**Arabidopsis thaliana BSK7, Serine/threonine-protein kinase BSK7 [F4I3M3]**

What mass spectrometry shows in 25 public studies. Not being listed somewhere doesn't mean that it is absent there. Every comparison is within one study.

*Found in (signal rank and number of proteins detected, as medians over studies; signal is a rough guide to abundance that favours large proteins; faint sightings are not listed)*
- root | #1400 of 4800 (5 studies, 780 to 1700)
- shoot | #1900 of 4400 (5 studies, 1600 to 4000)
- leaf epidermis (Arabidopsis thaliana with Fusarium graminearum) | #1800 of 3600 (1 study)
- cell suspension culture | #2200 of 4800 (1 study)
- cultured cells | #2200 of 5100 (2 studies, 1300 to 3200)
- leaf | #1800 of 2600 (1 study)
- whole plant | #2400 of 4600 (5 studies, 1500 to 5200)
- seedling | #2400 of 4800 (4 studies, 2100 to 3700)
- leaf epidermis | #2300 of 3700 (1 study)

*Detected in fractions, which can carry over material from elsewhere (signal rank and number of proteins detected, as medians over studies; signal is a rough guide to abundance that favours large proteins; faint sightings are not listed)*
- cultured cells, clathrin-coated vesicles | #230 of 3400 (1 study)
- root, plasma membrane | #380 of 4800 (1 study)

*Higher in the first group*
- leaves of 28-day-old Arabidopsis thaliana plants; pNHP1 line vs wild type: 1.5x (n=3)
- leaves of 28-day-old Arabidopsis thaliana plants; pNHP2 line vs wild type: 1.7x (n=3)

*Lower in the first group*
- Arabidopsis thaliana plants; carbon starvation vs control with carbon, in atg5 knockout: 3.2x (n=4)
- Arabidopsis thaliana plants; carbon starvation vs control with carbon, in atg7 knockout: 2.2x (n=4)

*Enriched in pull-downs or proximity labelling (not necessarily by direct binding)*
- streptavidin pull-downs from roots of Arabidopsis thaliana seedlings fed biotin; CASP1-TurboID vs cytosolic TurboID: quantified only in CASP1-TurboID (n=3)

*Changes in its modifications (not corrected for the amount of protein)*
- K105 ubiquitination (K-ε-GG) (F4I3M3): 10-day-old Arabidopsis thaliana seedlings; dexamethasone (10 µM, 6 h, VND7 induction) vs mock, in VND7-VP16-GR line: 1.9x higher (n=4)